# Lipids in bovine uterine flushings during early diestrus, positive-mode LC-MS

Cows were put through a hormonal protocol that manipulated follicle growth, producing larger or smaller preovulatory follicles and corpora lutea. The result was high or low circulating progesterone in early diestrus, the phase when the uterus prepares for a possible embryo. After slaughter the uterus was flushed with isotonic saline, and lipids in the recovered fluid were profiled by reversed-phase LC-MS in positive ion mode. Animals from both progesterone groups are pooled here.

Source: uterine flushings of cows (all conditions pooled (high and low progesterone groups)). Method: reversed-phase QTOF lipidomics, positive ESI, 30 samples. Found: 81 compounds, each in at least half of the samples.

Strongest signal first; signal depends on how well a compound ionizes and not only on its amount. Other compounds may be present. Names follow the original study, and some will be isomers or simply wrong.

PC 34:1 or PC 36:4; PC 36:1; SM 34:1;O2; PC 38:4; PC 36:2; PC 34:2; PC 36:4; PC 36:3; PC 32:0; SM 34:0; PC 38:6; PC 38:5; PE P-36:4 or PE O-36:5; SM 42:1;O2.
SM 40:1;O2; PE 38:4; CE 18:2; PC 35:1; PC 33:1; SM 42:2;O2; PE 36:1; SM 36:1;O2; TG 50:1; PC 38:3; PC 32:1; TG 52:1; PC 40:7; PC 34:0.
PC 40:6; TG 54:1; PC 35:2; Cholesterol: seen in 29 of 30; TG 52:0; PE P-38:4 or PE O-38:5; SM 41:1;O2; PC 40:5; CE 18:3; TG 48:1; LPC 18:0; PC 38:2; TG 48:0; PC 37:4.
SM 40:0;O2; PC P-34:2 or PC O-34:3; SM 33:1;O2; SM 42:0;O2; TG 50:0; PC P-34:0 or PC O-34:1; PC 34:3; SM 34:2;O2; TG 46:0: seen in 29 of 30; PC P-40:3 or PC O-40:4: seen in 28 of 30; SM 32:1;O2: seen in 29 of 30; SM 38:1;O2; LPC 16:0: seen in 23 of 30; PC 33:0: seen in 29 of 30.
TG 48:2; SM 36:0;O2; CAR 18:0: seen in 26 of 30; TG 46:1: seen in 28 of 30; PE O-38:6: seen in 29 of 30; TG 51:2: seen in 27 of 30; Cer 42:1;O2: seen in 29 of 30; PC 36:5: seen in 28 of 30; PC 40:4: seen in 29 of 30; PE 38:6: seen in 29 of 30; PC 35:3: seen in 25 of 30; PC 37:2: seen in 28 of 30; PC P-42:3 or PC O-42:4: seen in 24 of 30; PC 33:2: seen in 25 of 30.
TG 56:1: seen in 29 of 30; TG 49:1: seen in 20 of 30; TG 54:6; TG 52:5; PE O-40:6 or PE P-40:5: seen in 22 of 30; TG 58:1: seen in 25 of 30; TG 51:1: seen in 25 of 30; TG 58:2: seen in 26 of 30; TG 49:0: seen in 19 of 30; CAR 18:1: seen in 19 of 30; TG 53:1: seen in 21 of 30.

Phosphatidylcholines lead the list, particularly species with 34 and 36 carbons, followed by sphingomyelin SM 34:1;O2. Triacylglycerols and cholesteryl esters such as CE 18:2 also appear, which fits a mix of membrane lipids from shed cells and secretions with lipoprotein-type neutral lipids. Uterine flushings can carry some blood-derived material, so part of this profile may come from plasma.